# XP_020951502.1 (adenylate kinase 2, mitochondrial isoform X2), Sus scrofa

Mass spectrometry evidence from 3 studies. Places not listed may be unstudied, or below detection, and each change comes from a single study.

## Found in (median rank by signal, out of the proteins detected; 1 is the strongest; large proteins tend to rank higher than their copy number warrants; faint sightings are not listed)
* heart — no. 380 of 1300 (2 studies, 260 to 490)
* skeletal muscle (upper arm) — no. 540 of 1600 (1 study)
* skeletal muscle (thigh) — no. 580 of 1700 (1 study)
* skeletal muscle — no. 720 of 1800 (2 studies, 680 to 750)
* biceps femoris muscle — no. 580 of 910 (1 study)
* triceps brachii muscle — no. 630 of 950 (1 study)
* muscle satellite cells — no. 1200 of 2700 (1 study)